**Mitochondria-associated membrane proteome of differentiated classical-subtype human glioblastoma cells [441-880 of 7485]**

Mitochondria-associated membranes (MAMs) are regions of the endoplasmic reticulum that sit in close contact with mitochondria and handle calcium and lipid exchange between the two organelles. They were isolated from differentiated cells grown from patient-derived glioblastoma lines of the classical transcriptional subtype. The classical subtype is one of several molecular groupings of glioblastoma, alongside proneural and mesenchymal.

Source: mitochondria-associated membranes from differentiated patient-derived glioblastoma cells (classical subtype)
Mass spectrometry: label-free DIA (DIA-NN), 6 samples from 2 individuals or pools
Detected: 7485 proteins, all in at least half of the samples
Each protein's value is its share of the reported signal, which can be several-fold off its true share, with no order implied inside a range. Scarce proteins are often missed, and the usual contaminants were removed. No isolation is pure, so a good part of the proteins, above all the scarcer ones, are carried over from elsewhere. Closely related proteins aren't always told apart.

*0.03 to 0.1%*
ACTR3 [P61158]: known location: cytoplasm and cytoskeleton; AFG3L2 [Q9Y4W6]: known location: mitochondrion; ALDH7A1 [P49419]: known location: cytoplasm and cytosol; APEX1 [P27695]: known location: nucleus and nucleolus; CALM1/CALM2/CALM3 [P0DP23]: known location: cytoplasm and cytoskeleton; CAPZA1 [P52907]: known location: cytoplasm and cytoskeleton; CCT5 [P48643]: known location: cytoplasm and cytoskeleton; CCT7 [Q99832]: known location: cytoplasm; CDC42 [P60953]: known location: cell membrane and cytoplasm; DHX15 [O43143]: known location: nucleus and nucleolus; DPM1 [O60762]: known location: endoplasmic reticulum.
ELMOD2 [Q8IZ81]; ERP44 [Q9BS26]: known location: endoplasmic reticulum; GALNT2 [Q10471]: known location: Golgi and secreted; GBA1 [P04062]: known location: lysosome; HMOX2 [P30519]: known location: microsome membrane and endoplasmic reticulum; LBR [Q14739]: known location: nucleus and endoplasmic reticulum; LGALS1 [P09382]: known location: secreted and extracellular space; MLEC [Q14165]: known location: endoplasmic reticulum; MYDGF [Q969H8]: known location: secreted and endoplasmic reticulum; NCEH1 [Q6PIU2]: known location: cell membrane and microsome; NCLN [Q969V3]: known location: endoplasmic reticulum.
PDHA1 [P08559]: known location: mitochondrion; PDHB [P11177]: known location: mitochondrion; PDLIM7 [Q9NR12]: known location: cytoplasm and cytoskeleton; POFUT1 [Q9H488]: known location: endoplasmic reticulum; PPIC [P45877]: known location: cytoplasm; PPIF [P30405]: known location: mitochondrion; PSIP1 [O75475]: known location: nucleus; RHOA [P61586]: known location: cell membrane and cytoplasm; RPL22 [P35268]: known location: cytoplasm; RPL26 [P61254]: known location: cytoplasm; RPL36 [Q9Y3U8]: known location: cytoplasm and cytosol.
RPL39/RPL39P5 [P62891]: known location: cytoplasm; RPS2 [P15880]: known location: cytoplasm and nucleus; RPS25 [P62851]: known location: cytoplasm; RPS8 [P62241]: known location: cytoplasm and membrane; SAMM50 [Q9Y512]: known location: mitochondrion and cytoplasm; SPARC [P09486]: known location: secreted and extracellular space; STT3B [Q8TCJ2]: known location: endoplasmic reticulum; SUPT16H [Q9Y5B9]: known location: nucleus and chromosome; TECR [Q9NZ01]: known location: endoplasmic reticulum; TLN1 [Q9Y490]: known location: cell projection and ruffle membrane; TRAP1 [Q12931]: known location: mitochondrion.
UGT1A10 [Q9HAW8]: known location: endoplasmic reticulum; YWHAZ [P63104]: known location: cytoplasm and melanosome.

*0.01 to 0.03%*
ABCD1 [P33897]: known location: peroxisome and mitochondrion; ACAA1 [P09110]: known location: peroxisome; ACAD9 [Q9H845]: known location: mitochondrion; ACADM [P11310]: known location: mitochondrion; ACOT9 [Q9Y305]: known location: mitochondrion; ACOX1 [Q15067]: known location: peroxisome; ACSL3 [O95573]: known location: mitochondrion and peroxisome; ACTL6A [O96019]: known location: nucleus; ADAM10 [O14672]: known location: cell membrane and Golgi; ADGRE5 [P48960]: known location: cell membrane and secreted; AGK [Q53H12]: known location: mitochondrion; AHNAK2 [Q8IVF2]: known location: nucleus; AK2 [P54819]: known location: mitochondrion; ALDH1B1 [P30837]: known location: mitochondrion; ALDH3A2 [P51648]: known location: microsome membrane and endoplasmic reticulum; ANXA7 [P20073]; AP2S1 [P53680]: known location: cell membrane and membrane; API5 [Q9BZZ5]: known location: nucleus and cytoplasm.
APOL2 [Q9BQE5]: known location: cytoplasm; ARPC5L [Q9BPX5]: known location: cytoplasm and cytoskeleton; ATAD1 [Q8NBU5]: known location: mitochondrion and peroxisome; ATP13A1 [Q9HD20]: known location: endoplasmic reticulum; ATP2B1 [P20020]: known location: cell membrane and basolateral cell membrane; ATP5F1EP2 [Q5VTU8]: known location: mitochondrion; ATP5ME [P56385]: known location: mitochondrion; ATP5MF [P56134]: known location: mitochondrion; ATP5MG [O75964]: known location: mitochondrion; ATP6AP2 [O75787]: known location: endoplasmic reticulum and lysosome; B2M [P61769]: known location: secreted and cell surface; B4GALT1 [P15291]: known location: Golgi and cell membrane; BASP1 [P80723]: known location: cell membrane and cell projection; BAZ1B [Q9UIG0]: known location: nucleus; BLM [P54132]: known location: nucleus; BPNT2 [Q9NX62]: known location: Golgi; C1QBP [Q07021]: known location: mitochondrion and nucleus; CADM1 [Q9BY67]: known location: cell membrane and synapse.
CARS2 [Q9HA77]: known location: mitochondrion; CCT2 [P78371]: known location: cytoplasm; CCT3 [P49368]: known location: cytoplasm; CCT4 [P50991]: known location: cytoplasm and melanosome; CCT8 [P50990]: known location: cytoplasm and cytoskeleton; CD109 [Q6YHK3]: known location: cell membrane; CD36 [P16671]: known location: cell membrane and membrane raft; CD63 [P08962]: known location: cell membrane and lysosome; CDH13 [P55290]: known location: cell membrane and cytoplasm; CDK1 [P06493]: known location: nucleus and cytoplasm; CDK5RAP3 [Q96JB5]: known location: endoplasmic reticulum and cytoplasm; CEMIP2 [Q9UHN6]: known location: cell membrane; CERS2 [Q96G23]: known location: endoplasmic reticulum; CHD4 [Q14839]: known location: nucleus and cytoplasm; CISD2 [Q8N5K1]: known location: endoplasmic reticulum and mitochondrion; CKAP5 [Q14008]: known location: cytoplasm and cytoskeleton; CLIC4 [Q9Y696]: known location: cytoplasm and cytoskeleton; CLPTM1L [Q96KA5]: known location: endoplasmic reticulum.
CLPX [O76031]: known location: mitochondrion; CLTA [P09496]: known location: cytoplasmic vesicle membrane and membrane; CNPY2 [Q9Y2B0]: known location: endoplasmic reticulum; COL1A2 [P08123]: known location: secreted and extracellular space; COL6A1 [P12109]: known location: secreted and extracellular space; COL6A2 [P12110]: known location: secreted and extracellular space; COL8A1 [P27658]: known location: secreted and extracellular space; COMT [P21964]: known location: cytoplasm and cell membrane; COX6C [P09669]: known location: mitochondrion; CPM [P14384]: known location: cell membrane; CRAT [P43155]: known location: endoplasmic reticulum and peroxisome; CSTF3 [Q12996]: known location: nucleus; CTTN [Q14247]: known location: cytoplasm and cytoskeleton; DAD1 [P61803]: known location: endoplasmic reticulum; DARS1 [P14868]: known location: cytoplasm and cytosol; DDRGK1 [Q96HY6]: known location: endoplasmic reticulum; DDX21 [Q9NR30]: known location: nucleus and nucleolus; DECR2 [Q9NUI1]: known location: peroxisome.
DEK [P35659]: known location: nucleus; DENND2A [Q9ULE3]: known location: cytoplasm and cytoskeleton; DERL1 [Q9BUN8]: known location: endoplasmic reticulum; DHRS7 [Q9Y394]: known location: endoplasmic reticulum; DHX30 [Q7L2E3]: known location: cytoplasm and mitochondrion; DIABLO [Q9NR28]: known location: mitochondrion and cytoplasm; DLAT [P10515]: known location: mitochondrion; DNAJB11 [Q9UBS4]: known location: endoplasmic reticulum; DNAJC10 [Q8IXB1]: known location: endoplasmic reticulum; DNAJC3 [Q13217]: known location: endoplasmic reticulum; DNM2 [P50570]: known location: cytoplasm and cytoskeleton; DNMT1 [P26358]: known location: nucleus; DYM [Q7RTS9]: known location: cytoplasm and Golgi; DYNC1H1 [Q14204]: known location: cytoplasm and cytoskeleton; DYNLL1 [P63167]: known location: cytoplasm and cytoskeleton; ECI2 [O75521]: known location: mitochondrion and peroxisome; EDC4 [Q6P2E9]: known location: cytoplasm and p-body; EFTUD2 [Q15029]: known location: nucleus.
EGFR [P00533]: known location: cell membrane and endoplasmic reticulum; EHD2 [Q9NZN4]: known location: cell membrane and membrane; EIF2S3 [P41091]: known location: cytoplasm and cytosol; EIF4A3 [P38919]: known location: nucleus and cytoplasm; ELOVL1 [Q9BW60]: known location: endoplasmic reticulum; ELOVL5 [Q9NYP7]: known location: endoplasmic reticulum and cell projection; EMC1 [Q8N766]: known location: endoplasmic reticulum; EMC7 [Q9NPA0]: known location: endoplasmic reticulum; ENO3 [P13929]: known location: cytoplasm; ERAP2 [Q6P179]: known location: endoplasmic reticulum; ERGIC1 [Q969X5]: known location: endoplasmic reticulum and Golgi; ERLIN1 [O75477]: known location: endoplasmic reticulum; ERO1A [Q96HE7]: known location: endoplasmic reticulum and Golgi; ESYT2 [A0FGR8]: known location: cell membrane and endoplasmic reticulum; ETFB [P38117]: known location: mitochondrion; F3 [P13726]: known location: membrane and secreted; FADS2 [O95864]: known location: endoplasmic reticulum; FASN [P49327]: known location: cytoplasm and melanosome.
FAU [P62861]: known location: cytoplasm and nucleus; FEN1 [P39748]: known location: nucleus and nucleolus; FKBP8 [Q14318]: known location: mitochondrion; FKBP9 [O95302]: known location: endoplasmic reticulum; FSCN1 [Q16658]: known location: cytoplasm and cytosol; FUBP1 [Q96AE4]: known location: nucleus; FYTTD1 [Q96QD9]: known location: nucleus and nucleoplasm; G3BP1 [Q13283]: known location: cytoplasm and cytosol; GAS6 [Q14393]: known location: secreted; GGH [Q92820]: known location: secreted and extracellular space; GHITM [Q9H3K2]: known location: mitochondrion; GNA11 [P29992]: known location: cell membrane and cytoplasm; GNA13 [Q14344]: known location: cell membrane and melanosome; GNAQ [P50148]: known location: cell membrane and Golgi; GNG12 [Q9UBI6]: known location: cell membrane; GOLGB1 [Q14789]: known location: Golgi; GOLM1 [Q8NBJ4]: known location: Golgi; GOLT1B [Q9Y3E0]: known location: Golgi.
GPAA1 [O43292]: known location: endoplasmic reticulum; GPC1 [P35052]: known location: cell membrane and endosome; GPD2 [P43304]: known location: mitochondrion; GRSF1 [Q12849]: known location: mitochondrion and cytoplasm; GSN [P06396]: known location: cytoplasm and cytoskeleton; H1-0 [P07305]: known location: nucleus and chromosome; H2AX [P16104]: known location: nucleus and chromosome; HACD3 [Q9P035]: known location: endoplasmic reticulum; HADH [Q16836]: known location: mitochondrion; HARS2 [P49590]: known location: mitochondrion; HCCS [P53701]: known location: mitochondrion and membrane; HDLBP [Q00341]: known location: cytoplasm and nucleus; HIBADH [P31937]: known location: mitochondrion; HMGB3 [O15347]: known location: nucleus and chromosome; HNRNPA0 [Q13151]: known location: nucleus; HNRNPH3 [P31942]: known location: nucleus; HNRNPUL2 [Q1KMD3]: known location: nucleus; HSP90AA1 [P07900]: known location: nucleus and cytoplasm.
HSPA1A/HSPA1B [P0DMV8]: known location: cytoplasm and nucleus; IARS2 [Q9NSE4]: known location: mitochondrion; IDH2 [P48735]: known location: mitochondrion; IDH3A [P50213]: known location: mitochondrion; IDH3B [O43837]: known location: mitochondrion; IDH3G [P51553]: known location: mitochondrion; IFI16 [Q16666]: known location: nucleus and cytoplasm; IGF2R [P11717]: known location: Golgi and endosome membrane; IGFBP7 [Q16270]: known location: secreted; ILVBL [A1L0T0]: known location: endoplasmic reticulum; INF2 [Q27J81]: known location: cytoplasm and perinuclear region; IQGAP2 [Q13576]; ITGA2 [P17301]: known location: membrane; ITGA6 [P23229]: known location: cell membrane; ITGB2 [P05107]: known location: cell membrane and membrane raft; ITGB4 [P16144]: known location: cell membrane and cell junction; ITGB5 [P18084]: known location: cell membrane; KHDRBS1 [Q07666]: known location: nucleus and cytoplasm.
KRT18 [P05783]: known location: nucleus and cytoplasm; LACTB [P83111]: known location: mitochondrion; LAMB1 [P07942]: known location: secreted and extracellular space; LDHB [P07195]: known location: cytoplasm and mitochondrion; LEMD2 [Q8NC56]: known location: nucleus and cytoplasm; LGALS3BP [Q08380]: known location: secreted and extracellular space; LMO7 [Q8WWI1]; LPCAT1 [Q8NF37]: known location: endoplasmic reticulum and Golgi; LPIN2 [Q92539]: known location: nucleus and cytoplasm; LRRC8A [Q8IWT6]: known location: cell membrane and lysosome; LSS [P48449]: known location: endoplasmic reticulum; M6PR [P20645]: known location: lysosome; MACF1 [Q9UPN3]: known location: cytoplasm and cytoskeleton; MAGT1 [Q9H0U3]: known location: cell membrane and endoplasmic reticulum; MAN1B1 [Q9UKM7]: known location: endoplasmic reticulum; MAN2A1 [Q16706]: known location: Golgi; MANF [P55145]: known location: secreted and endoplasmic reticulum; MAP4 [P27816]: known location: cytoplasm and cytoskeleton.
MCCC2 [Q9HCC0]: known location: mitochondrion; ME2 [P23368]: known location: mitochondrion; MED14 [O60244]: known location: nucleus; MET [P08581]: known location: membrane and secreted; MGAT1 [P26572]: known location: Golgi and cytoplasm; MGST1 [P10620]: known location: endoplasmic reticulum and mitochondrion; MKI67 [P46013]: known location: chromosome and nucleus; MOGS [Q13724]: known location: endoplasmic reticulum; MPDU1 [O75352]: known location: membrane; MPRIP [Q6WCQ1]: known location: cytoplasm and cytoskeleton; MRC2 [Q9UBG0]: known location: membrane; MRPL12 [P52815]: known location: mitochondrion; MT-CO2 [P00403]: known location: mitochondrion; MTCH1 [Q9NZJ7]: known location: mitochondrion; MTDH [Q86UE4]: known location: endoplasmic reticulum and nucleus; MYADM [Q96S97]: known location: membrane; MYH10 [P35580]: known location: cell projection and lamellipodium; MYL1/MYL3 [P05976].
NCSTN [Q92542]: known location: membrane and cytoplasmic vesicle membrane; NDUFA13 [Q9P0J0]: known location: mitochondrion and nucleus; NDUFA4 [O00483]: known location: mitochondrion; NDUFB10 [O96000]: known location: mitochondrion; NDUFS1 [P28331]: known location: mitochondrion; NDUFS2 [O75306]: known location: mitochondrion; NECTIN2 [Q92692]: known location: cell membrane; NIBAN2 [Q96TA1]: known location: cytoplasm and cytosol; NIPSNAP2 [O75323]: known location: mitochondrion; NME2 [P22392]: known location: cytoplasm and cell projection; NNMT [P40261]: known location: cytoplasm; NOMO1 [Q15155]: known location: endoplasmic reticulum; NOP56 [O00567]: known location: nucleus and nucleolus; NOP58 [Q9Y2X3]: known location: nucleus and nucleolus; NPEPPS [P55786]: known location: cytoplasm and cytosol; NPTN [Q9Y639]: known location: cell membrane and postsynaptic density; NRAS [P01111]: known location: cell membrane and Golgi; NSDHL [Q15738]: known location: endoplasmic reticulum and lipid droplet.
NSF [P46459]: known location: cytoplasm; NUCB2 [P80303]: known location: Golgi and membrane; NUMA1 [Q14980]: known location: nucleus and nucleoplasm; NUP62 [P37198]: known location: nucleus and nuclear pore complex; NUP93 [Q8N1F7]: known location: nucleus and nuclear pore complex; OCIAD1 [Q9NX40]: known location: endosome; OPA1 [O60313]: known location: mitochondrion; OSTC [Q9NRP0]: known location: endoplasmic reticulum and membrane; OXA1L [Q15070]: known location: mitochondrion; PA2G4 [Q9UQ80]: known location: cytoplasm and nucleus; PABPC1 [P11940]: known location: cytoplasm and stress granule; PAWR [Q96IZ0]: known location: cytoplasm and nucleus; PBRM1 [Q86U86]: known location: nucleus; PCBP1 [Q15365]: known location: nucleus and cytoplasm; PCBP2 [Q15366]: known location: nucleus and cytoplasm; PDLIM4 [P50479]: known location: cytoplasm and cytoskeleton; PGAM5 [Q96HS1]: known location: mitochondrion; PGK1 [P00558]: known location: cytoplasm and cytosol.
PHGDH [O43175]; PHLDB1 [Q86UU1]; PHLDB2 [Q86SQ0]: known location: cytoplasm and cell cortex; PI4KA [P42356]: known location: cytoplasm and cell membrane; PICALM [Q13492]: known location: cell membrane and membrane; PIGG [Q5H8A4]: known location: endoplasmic reticulum; PIGK [Q92643]: known location: endoplasmic reticulum; PIGS [Q96S52]: known location: endoplasmic reticulum; PIGT [Q969N2]: known location: endoplasmic reticulum; PITRM1 [Q5JRX3]: known location: mitochondrion; PLOD2 [O00469]: known location: rough endoplasmic reticulum membrane; PMPCA [Q10713]: known location: mitochondrion; PMPCB [O75439]: known location: mitochondrion; PODXL [O00592]: known location: apical cell membrane and cell projection; PON2 [Q15165]: known location: membrane; PPP1CA [P62136]: known location: cytoplasm and nucleus; PPP1CB [P62140]: known location: cytoplasm and nucleus; PPP2R1A [P30153]: known location: cytoplasm and nucleus.
PRDX5 [P30044]: known location: mitochondrion and cytoplasm; PREP [P48147]: known location: cytoplasm; PRNP [P04156]: known location: cell membrane and Golgi; PRPF8 [Q6P2Q9]: known location: nucleus; PSMD9 [O00233]; PSPC1 [Q8WXF1]: known location: nucleus and nucleolus; PTBP2 [Q9UKA9]: known location: nucleus; PTCD3 [Q96EY7]: known location: mitochondrion; PTGES2 [Q9H7Z7]: known location: Golgi and cytoplasm; PTPN1 [P18031]: known location: endoplasmic reticulum; PTTG1IP [P53801]: known location: membrane and cytoplasm; PVR [P15151]: known location: cell membrane and secreted; PYCR1 [P32322]: known location: mitochondrion; QSOX2 [Q6ZRP7]: known location: membrane and secreted; RAB13 [P51153]: known location: cell membrane and cytoplasmic vesicle membrane; RAB18 [Q9NP72]: known location: endoplasmic reticulum and Golgi; RAB1A [P62820]: known location: Golgi and endoplasmic reticulum; RAB21 [Q9UL25]: known location: endoplasmic reticulum and Golgi.
RAB35 [Q15286]: known location: cell membrane and membrane; RAB6A [P20340]: known location: Golgi and cytoplasmic vesicle; RAB8A [P61006]: known location: cell membrane and Golgi; RAI14 [Q9P0K7]: known location: cytoplasm and cytoskeleton; RALY [Q9UKM9]: known location: nucleus; RALYL [Q86SE5]; RBBP7 [Q16576]: known location: nucleus; RBM14 [Q96PK6]: known location: nucleus and nucleolus; RCN2 [Q14257]: known location: endoplasmic reticulum; RDX [P35241]: known location: cell membrane and cytoplasm; RFC1 [P35251]: known location: nucleus; RHOG [P84095]: known location: cell membrane; RHOT1 [Q8IXI2]: known location: mitochondrion; RICTOR [Q6R327]: known location: cell membrane and endoplasmic reticulum; ROCK2 [O75116]: known location: cytoplasm and cell membrane; RPL30 [P62888]: known location: cytoplasm; RPL31 [P62899]: known location: cytoplasm; RPL32 [P62910]: known location: cytoplasm.
RPL36A [P83881]: known location: cytoplasm; RPL5 [P46777]: known location: cytoplasm and nucleus; RPS10 [P46783]: known location: cytoplasm and nucleus; RPS11 [P62280]: known location: cytoplasm and nucleus; RPS13 [P62277]: known location: cytoplasm and nucleus; RPS14 [P62263]: known location: cytoplasm and nucleus; RPS15A [P62244]: known location: cytoplasm and nucleus; RPS16 [P62249]: known location: cytoplasm and nucleus; RPS18 [P62269]: known location: cytoplasm; RPS19 [P39019]: known location: cytoplasm and nucleus; RPS26 [P62854]: known location: cytoplasm and cytosol; RPS27 [P42677]: known location: cytoplasm and nucleus; RPS5 [P46782]: known location: cytoplasm and nucleus; RPS7 [P62081]: known location: cytoplasm and cytoskeleton; RRAS2 [P62070]: known location: cell membrane and Golgi; RTCB [Q9Y3I0]: known location: nucleus and cytoplasm; RTN3 [O95197]: known location: endoplasmic reticulum and Golgi; S100A11 [P31949]: known location: cytoplasm and nucleus.
SAFB [Q15424]: known location: nucleus; SAFB2 [Q14151]: known location: cytoplasm and nucleus; SCARB2 [Q14108]: known location: lysosome; SDHB [P21912]: known location: mitochondrion; SEC11A [P67812]: known location: endoplasmic reticulum; SEC62 [Q99442]: known location: endoplasmic reticulum; SERPINE1 [P05121]: known location: secreted; SF1 [Q15637]: known location: nucleus; SF3B2 [Q13435]: known location: nucleus; SGPL1 [O95470]: known location: endoplasmic reticulum; SLC12A2 [P55011]: known location: basolateral cell membrane; SLC1A3 [P43003]: known location: cell membrane; SLC25A1 [P53007]: known location: mitochondrion; SLC25A10 [Q9UBX3]: known location: mitochondrion; SLC25A22 [Q9H936]: known location: mitochondrion; SLC27A4 [Q6P1M0]: known location: endoplasmic reticulum; SLC35B2 [Q8TB61]: known location: Golgi; SLC39A14 [Q15043]: known location: cell membrane and apical cell membrane.
SLC7A5 [Q01650]: known location: apical cell membrane and cell membrane; SMARCA4 [P51532]: known location: nucleus; SMARCA5 [O60264]: known location: nucleus and chromosome; SMARCC2 [Q8TAQ2]: known location: nucleus; SMC1A [Q14683]: known location: nucleus and chromosome; SMC3 [Q9UQE7]: known location: nucleus and chromosome; SNAP23 [O00161]: known location: cell membrane and synapse; SNRNP200 [O75643]: known location: nucleus; SPANXB1 [Q9NS25]: known location: cytoplasm and nucleus; SPCS2 [Q15005]: known location: endoplasmic reticulum; SPCS3 [P61009]: known location: endoplasmic reticulum; SPECC1 [Q5M775]: known location: nucleus and membrane; SPTLC1 [O15269]: known location: endoplasmic reticulum; SRSF3 [P84103]: known location: nucleus and cytoplasm; STIM1 [Q13586]: known location: cell membrane and endoplasmic reticulum; STX4 [Q12846]: known location: cell membrane and cell projection; STX7 [O15400]: known location: early endosome membrane; STX8 [Q9UNK0]: known location: membrane.
STXBP3 [O00186]: known location: cytoplasm and cytosol; SUCLA2 [Q9P2R7]: known location: mitochondrion; SUCLG1 [P53597]: known location: mitochondrion; SUCLG2 [Q96I99]: known location: mitochondrion; SVIL [O95425]: known location: cell membrane and cytoplasm; TAP1 [Q03518]: known location: endoplasmic reticulum; TAP2 [Q03519]: known location: endoplasmic reticulum; TARDBP [Q13148]: known location: nucleus and cytoplasm; TCP1 [P17987]: known location: cytoplasm and cytosol; TFAM [Q00059]: known location: mitochondrion; THY1 [P04216]: known location: cell membrane; TIAL1 [Q01085]: known location: nucleus and cytoplasm; TIMM44 [O43615]: known location: mitochondrion; TMCO1 [Q9UM00]: known location: endoplasmic reticulum and Golgi; TMED2 [Q15363]: known location: cytoplasmic vesicle membrane and cytoplasmic vesicle; TMED4 [Q7Z7H5]: known location: endoplasmic reticulum; TMEM165 [Q9HC07]: known location: Golgi; TMEM205 [Q6UW68]: known location: membrane.
TMEM214 [Q6NUQ4]: known location: endoplasmic reticulum; TMEM33 [P57088]: known location: endoplasmic reticulum and melanosome; TMEM97 [Q5BJF2]: known location: rough endoplasmic reticulum membrane and nucleus; TMTC3 [Q6ZXV5]: known location: membrane and endoplasmic reticulum; TMX2 [Q9Y320]: known location: endoplasmic reticulum and mitochondrion; TNPO1 [Q92973]: known location: cytoplasm and nucleus; TOMM20 [Q15388]: known location: mitochondrion; TOMM22 [Q9NS69]: known location: mitochondrion; TOR1AIP2 [Q8NFQ8]: known location: endoplasmic reticulum and nucleus; TPM1 [P09493]: known location: cytoplasm and cytoskeleton; TPP1 [O14773]: known location: lysosome and melanosome; TPR [P12270]: known location: nucleus and nuclear pore complex; TRAM1 [Q15629]: known location: endoplasmic reticulum; TRIM28 [Q13263]: known location: nucleus; TRIOBP [Q9H2D6]: known location: nucleus and cytoplasm; TUBA1C [Q9BQE3]: known location: cytoplasm and cytoskeleton; TUBB4A [P04350]: known location: cytoplasm and cytoskeleton; TUBB4B [P68371]: known location: cytoplasm and cytoskeleton.
TXNDC12 [O95881]: known location: endoplasmic reticulum; UBTF [P17480]: known location: nucleus and nucleolus; UGGT1 [Q9NYU2]: known location: endoplasmic reticulum; UGGT2 [Q9NYU1]: known location: endoplasmic reticulum; UQCRFS1 [P47985]: known location: mitochondrion; UTRN [P46939]: known location: postsynaptic cell membrane and cytoplasm; VAMP3 [Q15836]: known location: early endosome membrane and recycling endosome membrane; VASP [P50552]: known location: cytoplasm and cytoskeleton; VCL [P18206]: known location: cell membrane and cell junction; WDR1 [O75083]: known location: cytoplasm and cytoskeleton; XPNPEP3 [Q9NQH7]: known location: mitochondrion and cytoplasm; YBX1 [P67809]: known location: cytoplasm and nucleus; YES1 [P07947]: known location: cell membrane and cytoplasm; YIPF5 [Q969M3]: known location: endoplasmic reticulum and Golgi; YWHAB [P31946]: known location: cytoplasm and melanosome; ZFPL1 [O95159]: known location: Golgi.